Title: Probable ATP-dependent helicase (PA3961), Pseudomonas aeruginosa

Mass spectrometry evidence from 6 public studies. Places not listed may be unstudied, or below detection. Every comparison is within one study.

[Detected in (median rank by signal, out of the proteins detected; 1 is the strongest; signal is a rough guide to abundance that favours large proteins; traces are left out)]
cultured cells (Pseudomonas aeruginosa with Pseudomonas phage phiKZ); rank 2100 of 3300 (1 study)
cultured cells; rank 2300 of 3800 (4 studies, 1700 to 2700)
cultured cells (Pseudomonas aeruginosa with Pseudomonas phage WCHPA-P1); rank 2200 of 3400 (1 study)

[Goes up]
oxaborole-resistant mutant 7 vs wild type [Pseudomonas aeruginosa cultured in LB medium to early stationary phase]: quantified only in Mutant 7 (n=4)
oxaborole-resistant mutant 10 vs wild type [Pseudomonas aeruginosa cultured in LB medium to early stationary phase]: quantified only in Mutant 10 (n=4)
oxaborole-resistant mutant 11 vs wild type [Pseudomonas aeruginosa cultured in LB medium to early stationary phase]: quantified only in Mutant 11 (n=4)